# Daphnia magna APZ42_020965 (Ras-related protein Rab-1A)

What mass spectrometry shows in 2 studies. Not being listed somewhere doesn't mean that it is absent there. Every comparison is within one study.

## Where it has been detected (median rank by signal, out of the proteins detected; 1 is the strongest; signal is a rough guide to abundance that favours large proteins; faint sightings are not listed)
gut; rank 500 of 5000 (1 study)
whole body; rank 470 of 4400 (1 study)
whole organism; rank 360 of 2300 (1 study)